Mus musculus Cd14 (Monocyte differentiation antigen CD14)

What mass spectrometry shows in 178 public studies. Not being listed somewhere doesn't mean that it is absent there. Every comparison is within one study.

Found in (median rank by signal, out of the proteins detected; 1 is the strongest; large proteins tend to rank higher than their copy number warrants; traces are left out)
- cultured microglia [#210 of 7000 (1 study)]
- lung neutrophils [#170 of 4200 (1 study)]
- peritoneal macrophages [#320 of 6800 (1 study)]
- bronchoalveolar lavage fluid [#250 of 1900 (2 studies, 130 to 370)]
- bone marrow-derived macrophages [#400 of 4300 (12 studies, middle half 320 to 1000)]
- monocytic MDSCs [#290 of 1900 (1 study)]
- blood plasma (Mus musculus with Candida albicans) [#160 of 450 (1 study)]
- RAW264.7 cells (Mus musculus with Streptococcus suis) [#480 of 2800 (1 study)]
- RAW264.7 cells [#570 of 3800 (6 studies, 170 to 1300)]
- cerebrospinal fluid [#370 of 1500 (6 studies, 270 to 450)]
- preosteoclasts [#730 of 5600 (1 study)]
- ascites [#400 of 1500 (2 studies, 330 to 470)]
- kidney abscess (Mus musculus with Staphylococcus aureus) [#500 of 2100 (1 study)]
- peritoneal exudate cells [#770 of 4700 (1 study)]
- IMG microglial cells [#990 of 7700 (2 studies, 770 to 1200)]
- pulmonary artery smooth muscle cells [#530 of 2200 (1 study)]
- J774A.1 cells [#930 of 5900 (1 study)]
- synovial fluid [#540 of 2000 (1 study)]
- splenic red pulp macrophages [#1100 of 6400 (1 study)]
- blood serum [#510 of 950 (2 studies, 440 to 580)]
- AML12 cells [#1100 of 4100 (3 studies, 1100 to 1300)]
- blood plasma [#580 of 1000 (4 studies, 450 to 670)]
- bone marrow-derived dendritic cells [#990 of 2900 (2 studies, 690 to 1300)]
- hepatoma cells [#1700 of 8600 (1 study)]
- subcutaneous adipose tissue [#1500 of 6200 (2 studies, 720 to 2300)]
- abscess interface (Mus musculus with Staphylococcus aureus) [#900 of 2200 (1 study)]
- gonadal white adipose tissue [#630 of 1000 (1 study)]
- visceral adipose tissue [#1900 of 8700 (1 study)]
- BV-2 cells [#1700 of 6200 (3 studies, 1000 to 4800)]
- Hoxb8-derived macrophages [#1500 of 5100 (2 studies, 140 to 3000)]
- immortalized bone marrow-derived macrophages [#1500 of 4400 (5 studies, 1300 to 4000)]
- bone marrow-derived dendritic cells (Mus musculus with Murine coronavirus) [#1100 of 2600 (1 study)]
- reprogrammed hepatocytes [#1400 of 3800 (1 study)]
- N9 microglia [#1900 of 6300 (1 study)]
- Hoxb8-derived neutrophils [#1500 of 3900 (1 study)]
- lung fibroblasts [#2100 of 7100 (1 study)]
- urine [#1100 of 2000 (1 study)]
- colon [#2300 of 7500 (5 studies, 1200 to 5000)]
- pancreatic cancer organoids [#1900 of 5100 (1 study)]
- bone marrow-derived macrophages (Mus musculus with Mycobacterium avium) [#1300 of 2100 (1 study)]
- peritoneal mast cells [#1900 of 4700 (1 study)]
- cecal submucosal edema [#1300 of 2100 (1 study)]
- liver-recruited macrophages [#1900 of 4600 (1 study)]
- intestinal epithelial cells [#2500 of 7300 (1 study)]
- saliva [#1600 of 2700 (1 study)]
- podocytes [#2700 of 7400 (1 study)]
- primary hepatocytes [#2300 of 4900 (2 studies, 1300 to 3200)]
- adipose tissue [#2600 of 6500 (1 study)]
- pancreatic cancer cells [#2700 of 7100 (1 study)]
- subcutaneous white adipose tissue [#2600 of 6100 (3 studies, 2100 to 3700)]
- spleen [#3000 of 8200 (4 studies, 2700 to 4000)]
- liver sinusoidal endothelial cells [#2700 of 6500 (1 study)]
- Hepa 1-6 cells [#3000 of 7800 (1 study)]
- gonadal white adipocytes [#3000 of 7600 (1 study)]
- hepatocytes [#3000 of 7100 (2 studies, 1300 to 4600)]
- brown adipose tissue [#2900 of 5600 (6 studies, 2500 to 4200)]
- immortalized macrophages [#2800 of 4900 (1 study)]
- sciatic nerve [#3400 of 6700 (2 studies, 3300 to 3500)]
- colon epithelium (Mus musculus with Citrobacter rodentium) [#3400 of 6300 (1 study)]
- lung tumor [#3200 of 5500 (1 study)]
- colon (Mus musculus with Citrobacter rodentium) [#3000 of 4700 (1 study)]
- gonadal adipose tissue [#3500 of 6400 (1 study)]
- lung [#3600 of 6500 (10 studies, middle half 2900 to 4300)]
- cortex [#3700 of 6700 (1 study)]
- kidney [#3700 of 6300 (6 studies, 2000 to 5400)]
- hippocampus [#3900 of 6800 (1 study)]
- liver [#3800 of 6300 (6 studies, 2900 to 6000)]
- mammary xenograft tumor (Homo sapiens with Mus musculus) [#4400 of 8100 (1 study)]
- kidney glomerulus [#4600 of 8800 (1 study)]
- BMA3.1A7 cells [#3700 of 5500 (1 study)]
- thoracic aorta [#4500 of 7900 (1 study)]
- spinal cord macrophages [#4700 of 8400 (1 study)]
- bone marrow [#4500 of 7600 (2 studies, 3400 to 5600)]
- colon epithelial cells [#4600 of 7700 (1 study)]
- C2C12 cells [#4500 of 7200 (1 study)]
- pelvis [#4200 of 6100 (1 study)]
- pancreas [#4900 of 7900 (1 study)]
- glomeruli [#5500 of 9700 (1 study)]
- embryonic fibroblasts [#5000 of 7900 (2 studies, 4700 to 5300)]
- intestine [#5100 of 8000 (1 study)]

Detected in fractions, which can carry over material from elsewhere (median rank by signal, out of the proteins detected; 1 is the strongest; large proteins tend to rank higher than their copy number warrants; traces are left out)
- 8661 pancreatic cancer cells, culture medium [#40 of 2600 (1 study)]
- RAW264.7 cells, culture medium [#55 of 680 (1 study)]
- RAW264.7 cells, exosomes [#62 of 790 (1 study)]
- reprogrammed hepatocytes, culture medium [#110 of 1700 (1 study)]
- primary hepatocytes, culture medium [#160 of 2900 (1 study)]
- spleen macrophages, culture medium [#50 of 280 (1 study)]
- COPI vesicles [#77 of 560 (1 study)]
- RAW264.7 cells, phagosomes [#180 of 2800 (1 study)]
- pancreatic cancer cells, cell surface [#91 of 590 (1 study)]
- bone marrow-derived macrophages, phagosomes [#180 of 2100 (1 study)]
- pancreatic cancer cells, culture medium [#220 of 2800 (1 study)]
- bone marrow, membranes [#600 of 8500 (1 study)]
- MC38 cells, culture medium [#340 of 1800 (1 study)]
- 9091 pancreatic cancer cells, culture medium [#440 of 2700 (1 study)]
- gonadal white adipocytes, culture medium [#710 of 6900 (1 study)]
- astrocytes, culture medium [#580 of 3400 (1 study)]
- bone marrow-derived macrophages, culture medium [#360 of 1200 (1 study)]
- J774 macrophages, light membranes [#650 of 3100 (1 study)]
- spleen, integral membranes [#590 of 2200 (1 study)]
- bone marrow neutrophils, neutrophil extracellular traps (Mus musculus with SFTS virus) [#980 of 4200 (1 study)]
- bone marrow, cytoplasm [#2200 of 7300 (1 study)]

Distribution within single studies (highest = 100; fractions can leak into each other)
- cultured microglia 100, BV-2 cells 1, microglia 1
- sciatic nerve 100, paw skin 67, dorsal root ganglion 25
- fractions of 4T1 cells: small extracellular vesicles 100, large extracellular vesicles 86, 2800 g pellet 86, motile vesicles 48, down to blebbisomes 27

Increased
- 3T3-L1 adipocytes differentiated in culture | Lactobacillus reuteri lysate vs untreated, day 2 of differentiation | 5.6-fold (n=4)
- secreted proteins in concentrated culture supernatant of mouse 9091 pancreatic cancer cells | trametinib plus nintedanib (7 days) vs untreated | 1.8-fold (n=3)
- top7-abundant-protein-depleted plasma of C57BL/6J mice | LPS (4 h) vs saline | 5.2-fold (n=3)
- blood plasma of C57BL/6 (Black) mice | 5 days after Trypanosoma brucei brucei infection vs before infection, in control Black mice | 19-fold (n=4)
- blood plasma of haptoglobin-knockout mice | 5 days after Trypanosoma brucei brucei infection vs before infection, in haptoglobin-knockout mice | 17-fold (n=4)
- blood plasma of C57BL/6 (Black) mice | 12 days after Trypanosoma brucei brucei infection vs before infection, in control Black mice | 9.3-fold (n=3)
- blood plasma of haptoglobin-knockout mice | 12 days after Trypanosoma brucei brucei infection vs before infection, in haptoglobin-knockout mice | 4-fold (n=3)
- cytoplasmic fraction of bone marrow cells from INR leukemic mice co-cultured with bone marrow endothelial cells | Compound 27 Elovl1 inhibitor (5 days) vs vehicle | 10-fold (n=3)
- membrane fraction of bone marrow cells from INR leukemic mice co-cultured with bone marrow endothelial cells | Compound 27 Elovl1 inhibitor (7 days) vs vehicle | 2.5-fold (n=3)
- conditioned medium (secretome) of cultured wild-type mouse bone marrow-derived macrophages | M1 polarisation vs M0, wild-type macrophages | 3.5-fold (n=4)
- bone marrow-derived macrophages differentiated in vitro with M-CSF from C57BL/6J mice | LPS (10 ng/ml, 24 h) vs untreated | 1.7-fold (n=4)
- bone marrow-derived macrophages from C57BL/6 mice differentiated in culture with M-CSF | LPS and IFN-gamma (M1-like) vs IL-4 (M2-like) polarisation | 6.5-fold (n=3)
- bone marrow-derived macrophages from C57BL/6 mice differentiated in culture with M-CSF | PGN4.9 nanoadjuvant vs no nanoadjuvant, in IL-4-polarised macrophages | 4.8-fold (n=3)
- neutrophil extracellular traps released by mouse bone marrow neutrophils | LPS vs unstimulated | 2.2-fold (n=3)
- brains of adult mice | LPS vs vehicle | 4.4-fold (n=5)
- bronchoalveolar lavage fluid of mice after intratracheal instillation | carbon black (162 µg, day 1) vs vehicle control | 4.7-fold (n=3)
- bronchoalveolar lavage fluid of mice | LPS (48 h) vs unchallenged, wild type mice | 8.1-fold
- bronchoalveolar lavage fluid of mice | LPS (48 h) vs unchallenged, mannose receptor knockout mice | 6.5-fold
- cerebrospinal fluid of old mice | APPPS1 transgenic vs non-transgenic | 2.3-fold (n=8)
- cerebrospinal fluid of mice | A30P alpha-synuclein transgenic vs wild type, at 18 months of age | 3-fold (n=6)
- cerebrospinal fluid of mice | 18 months vs 3 months of age, A30P transgenic | 3.7-fold (n=6)
- cerebrospinal fluid of adult female mice | 5xFAD (isotype IgG) vs wild type (PBS) | 7.1-fold (n=5)
- isolated colonic epithelial cells of mice | Citrobacter rodentium infection (14 days) vs uninfected, in Dhps floxed mice | quantified only in floxed infected (n=4)
- EpCAM+ colonic epithelial cells sorted from distal colon of C57BL/6 mice | wild-type C. rodentium-attached cells (6 dpi) vs uninfected | 3.4-fold (n=3)
- EpCAM+ colonic epithelial cells sorted from distal colon of C57BL/6 mice | CRM12 C. rodentium-attached cells (6 dpi) vs uninfected | 2.4-fold (n=3)
- distal colon of mice | treated vs untreated | 3.6-fold (n=8)
- epididymal visceral white adipose tissue of mice | 8 weeks high-fat diet vs 8 weeks regular chow | 9-fold (n=5)
- epididymal visceral white adipose tissue of mice | 4 weeks high-fat diet then 4 weeks chow vs 8 weeks regular chow | 6.3-fold (n=5)
- heart tissue of mice | heterozygous Chchd10 mutant knock-in vs wild type | 1.9-fold (n=4)
- hippocampus of female mice | Tg-SwDI vs wild type, both placebo treated | 2.3-fold (n=4)
- neutrophils differentiated from mouse Hoxb8 cells for 4 days vs mouse Hoxb8 cell-derived progenitors, before differentiation | day 4 neutrophils vs day 0 progenitors, control cells | 5.9-fold (n=3)
- immortalized adult-derived mouse microglial (IMG) cells | LPS (24 h) vs untreated, in wild type cells | 1.8-fold (n=3)
- immortalized adult-derived mouse microglial (IMG) cells | LPS (24 h) vs untreated, in Kdm5b knockout cells | 1.8-fold (n=3)
- immortalized bone marrow-derived macrophages (iBMDMs) from mouse | LPS (200 ng/ml, 8 h) vs untreated | 2.2-fold (n=4)
- immortalised bone marrow-derived macrophages (iBMDM) from mice, control sgRNA | LPS (6 h) vs untreated | 1.7-fold (n=4)
- immortalised bone marrow-derived macrophages (iBMDM) from mice, control sgRNA | LPS (12 h) vs untreated | 2-fold (n=4)
- immortalized mouse macrophages (wild type) | LPS (6 h) vs untreated | 9.9-fold (n=3)
- immortalized mouse macrophages (wild type) | LPS (24 h) vs untreated | 3.1-fold (n=3)
- immortalized mouse macrophages with CRISPR MARCKS knockout | LPS (6 h) vs untreated, in MARCKS knockout cells | 9.1-fold (n=3)
- immortalized mouse macrophages with CRISPR MARCKS knockout | LPS (24 h) vs untreated, in MARCKS knockout cells | 2.9-fold (n=3)
- intestinal epithelial cells isolated from the colon of mice | wild-type Citrobacter rodentium infection vs uninfected | 3.2-fold (n=2)
- intestinal epithelial cells isolated from the colon of mice | infection with Citrobacter rodentium lacking Map and EspF vs uninfected | 2.4-fold (n=2)
- kidney of adult mice | unilateral ureteral obstruction vs sham operation | quantified only in UUO (n=5)
- kidney of adult male C57BL/6 mice | sepsis-associated acute kidney injury vs sepsis without kidney injury, both 24 h after LPS | 7.2-fold (n=6)
- kidney of male mice | ischemia-reperfusion injury vs sham, both on control diet | 1.9-fold (n=3)
- kidney of male mice | ischemia-reperfusion injury vs sham, both on methionine-deprived diet | 1.6-fold (n=3)
- kidney of mice with hepatocyte-specific Uox deletion and control mice | liver-specific Uox knockout vs control | 2.4-fold (n=6)
- liver of mice | CDAHFD vs regular chow | 2.4-fold (n=6)
- liver of male C57BL/6 mice | CCl4 vs olive oil control | 3.3-fold (n=3)
- livers of adult female mice after 24 h fasting | hepatocyte Tsc1 knockout with RagA GTP vs wild type | 1.5-fold (n=4)
- cytoplasmic fraction of livers from 3-month-old C57BL/6 mice | hepatocyte-specific Atg7 knockout vs control | 8-fold
- liver of adult male CD2F1 mice | C26 tumour-bearing cachexia vs PBS control, both vehicle-treated | quantified only in cachexia vehicle (n=4)
- lung tissue of mice | bleomycin-induced fibrosis at day 28 vs healthy day 0 | 2.3-fold (n=4)
- lung tissue of mice | bleomycin vs saline, in Vcan heterozygous mice | 5.7-fold (n=3)
- lung of adult C57BL/6J mice | bleomycin (21 days) vs PBS, in wild type | 1.4-fold (n=3)
- quiescent primary lung fibroblasts from mice, grown to confluence in culture | 450 mOsm/l medium vs 350 mOsm/l control, both at 37 °C | 2.3-fold (n=2)
- macrophages differentiated in culture from mouse Hoxb8 progenitors with M-CSF | LPS (100 ng/ml, 24 h) vs untrained | 1.5-fold (n=4)
- mouse embryonic fibroblast (MEF) cells | osmotic stress (sucrose 450 mosm/L, 24 h) vs control medium, both mock transfected | quantified only in mock osmotic (n=5)
- mouse embryonic fibroblast (MEF) cells | osmotic stress (sucrose 450 mosm/L, 24 h) vs control medium, both Bpgm knockdown | quantified only in siBPGM osmotic (n=5)
- MutuDC dendritic cell line from mouse | CpG vs mock | 130-fold (n=3)
- pancreas of mice | cerulein-induced acute pancreatitis vs sham | 4.7-fold (n=6)
- primary hepatocytes isolated from liver of adult male C57BL/6NTac mice and 2D-cultured vs liver of adult male C57BL/6NTac mice | 24 h 2D culture of primary hepatocytes vs whole liver | 4.1-fold (n=8)
- proximal colon of mice | treated vs untreated | 5.4-fold (n=8)
- phagosomes isolated from RAW264.7 mouse macrophages | IFN-γ activation vs resting | 3.4-fold (n=3)
- RAW264.7-Dox-Cas9 mouse macrophage cells with Cas9 induced by doxycycline | LPS vs untreated, in ROSA control knockout cells | 1.8-fold (n=3)
- microvesicles isolated from culture medium of mouse RAW 264.7 macrophages | Mycobacterium abscessus infection vs uninfected | 1.7-fold (n=3)
- sciatic nerve of C57BL/6J mice | 14-week-old vs 4-week-old females | 2-fold (n=3)
- back skin of adult mice | imiquimod with vehicle gel vs vehicle gel only | 4.4-fold (n=6)
- spleen of C57BL/6J mice | 4 weeks vs 1 week of age | 4.4-fold (n=10)
- superior mesenteric artery of 14-week-old mice | smooth muscle-specific LRP1 knockout vs wild type | 1.6-fold (n=4)

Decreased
- adipocyte-derived extracellular vesicles from epididymal white adipose tissue of male C57BL/6J mice, isolated by ultracentrifugation | obese vs lean mice, ultracentrifugation-isolated AdEVs | 4.2-fold (n=4)
- adipocyte-derived extracellular vesicles from epididymal white adipose tissue of male C57BL/6J mice, isolated by size-exclusion chromatography | obese vs lean mice, SEC-isolated AdEVs | 5.2-fold (n=4)
- bone marrow-derived macrophages of C57BL/6 mice differentiated in culture with CSF1 | CpdA vs untreated | 1.9-fold (n=3)
- mouse C2C12 myoblast cells | Psme3 siRNA vs control luciferase siRNA | 1.6-fold (n=2)
- mouse C3H10T1/2 cells | Acly shRNA knockdown vs control | 2.3-fold (n=3)
- cerebrospinal fluid of 3-month-old C57BL/6J mice | pexidartinib (PLX3397) microglia depletion vs untreated control | 12-fold (n=9)
- EpCAM+ colonic epithelial cells sorted from distal colon of C57BL/6 mice | C. rodentium-attached vs non-attached cells, CRM12 infection at 6 dpi | 1.5-fold (n=3)
- cultured dorsal root ganglion explants of adult wild-type mice | oxaliplatin (50 uM, 48 h) vs vehicle | 1.6-fold (n=4)
- medium conditioned for 24 h by gonadal white adipose tissue adipocytes from high-fat-diet-fed mice | medium from Atg7 knockout adipocytes vs medium from wild type adipocytes, both on high-fat diet | 2.4-fold (n=4)
- Hoxb8-derived mouse macrophages | Borcs7 knockout vs vector control | 1.9-fold (n=8)
- immortalized adult-derived mouse microglial (IMG) cells | interleukin-4 (24 h) vs untreated, in wild type cells | 3.1-fold (n=3)
- immortalized adult-derived mouse microglial (IMG) cells | interleukin-4 (24 h) vs untreated, in Kdm5b knockout cells | 3.2-fold (n=3)
- extracellular vesicles from J774 mouse macrophage cultures | Coxiella burnetii infection vs uninfected | 2.8-fold
- liver of male C57BL/6 mice | NPLC0393 vs no NPLC0393, both with CCl4 | 2.3-fold (n=3)
- conditioned medium of cultured pancreatic cancer cells derived from KPCP mouse tumors | BB94 vs DMSO | 6.4-fold (n=3)
- mouse RAW264.7 macrophage cell line | IL-4 (48 h) vs untreated | 2.2-fold (n=3, technical repeats)
- subcutaneous white adipose tissue of male C57BL/6J mice | cold (5 °C) vs thermoneutral (30 °C), 3 weeks | 1.9-fold (n=5)
- visceral white adipose tissue of adult male C57BL/6 mice | high-fat diet in low responders vs control diet | 2.2-fold (n=6)

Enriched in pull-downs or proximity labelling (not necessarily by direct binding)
- streptavidin pull-downs of biotin-tetrazine clicked proteins from mouse DC2.4 dendritic cells | 10 µM sterculic acid vs vehicle, both after 100 ng/mL LPS for 24 h | 6.6-fold (n=3)

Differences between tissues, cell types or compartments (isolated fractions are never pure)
- extracellular vesicles from mouse 4T1 breast cancer cells | MoVes vs small EVs | 1.9-fold lower (n=3)
- extracellular vesicles from mouse 4T1 breast cancer cells | MoVes vs large EVs | 2-fold lower (n=3)
- Salmonella-infected cecal mucosa of adult C57BL/6 mice, laser-capture microdissected, day 3 after infection | FnBPA5-positive vs FnBPA5-negative regions | 4.4-fold higher (n=4)
- Mus musculus nuclear extract | lung vs liver, ZT7 | quantified only in Lung ZT7 (n=3)
- Mus musculus | sorted mast cells vs total peritoneal exudate cells | 3.2-fold lower (n=6)